# AZGP1 (Alpha-2-glycoprotein 1, zinc-binding) in Sus scrofa

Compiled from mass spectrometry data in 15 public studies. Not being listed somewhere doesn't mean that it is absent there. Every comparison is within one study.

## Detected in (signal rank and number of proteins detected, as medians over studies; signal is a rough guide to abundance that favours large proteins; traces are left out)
blood plasma — no. 92 of 1000 (1 study)
blood serum — no. 110 of 320 (1 study)
cerebrospinal fluid — no. 310 of 740 (1 study)
granulosa cells — no. 1100 of 3100 (1 study)
fermented sausage (Sus scrofa with Lactococcus lactis) — no. 990 of 1900 (1 study)
right atrium — no. 1600 of 5200 (1 study)
right ventricle — no. 1900 of 5000 (1 study)
left ventricle — no. 1900 of 5000 (1 study)
lung — no. 2100 of 6100 (1 study)
breast — no. 1300 of 2200 (1 study)
skeletal muscle — no. 1600 of 3000 (1 study)
left atrium — no. 2200 of 5200 (1 study)
pancreas — no. 2500 of 6900 (1 study)
lung upper lobe — no. 1700 of 2900 (1 study)
lung — no. 2200 of 4600 (1 study)
lung lower lobe — no. 1900 of 3200 (1 study)
endometrium — no. 3200 of 5100 (1 study)

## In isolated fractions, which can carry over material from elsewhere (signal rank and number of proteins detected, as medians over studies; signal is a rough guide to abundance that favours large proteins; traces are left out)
blood plasma, depleted of abundant proteins — no. 140 of 1100 (1 study)
seminal plasma, extracellular vesicles — no. 410 of 1800 (1 study)

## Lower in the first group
abdominal sepsis with early APRV vs sham laparotomy [blood plasma of female Yorkshire pigs depleted of abundant proteins, 36 h into the experiment]: 1.5-fold (n=4)